Drosophila melanogaster Dmel\CG6962 – LD28817p

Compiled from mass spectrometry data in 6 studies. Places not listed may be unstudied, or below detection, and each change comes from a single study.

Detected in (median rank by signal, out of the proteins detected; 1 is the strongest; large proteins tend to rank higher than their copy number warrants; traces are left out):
- S2R+ cells: rank 1800 of 4200 (1 study)
- prepupa: rank 2700 of 6900 (1 study)

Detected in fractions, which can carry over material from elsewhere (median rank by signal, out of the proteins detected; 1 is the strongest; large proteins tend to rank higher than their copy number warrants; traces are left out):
- embryo, nuclear matrix: rank 120 of 1300 (1 study)
- Kc167 cells, nucleus: rank 630 of 3600 (1 study)
- embryo, nucleus: rank 770 of 3600 (1 study)
- L2-4 cells, soluble nuclear extract: rank 1100 of 3800 (1 study)

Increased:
- Virilizer knockdown vs lacZ control knockdown — Drosophila S2R+ cells — 1.6-fold (n=4)